Mus musculus Acsm4 Acyl-coenzyme A synthetase ACSM4, mitochondrial

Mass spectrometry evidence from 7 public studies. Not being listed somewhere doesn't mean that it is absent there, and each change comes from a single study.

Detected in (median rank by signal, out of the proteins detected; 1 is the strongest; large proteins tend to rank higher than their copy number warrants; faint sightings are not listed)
olfactory bulb | #680 of 3600 (3 studies, 420 to 2500)
brain | #5100 of 8900 (4 studies, 3900 to 6800)

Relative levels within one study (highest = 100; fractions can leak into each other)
olfactory bulb 100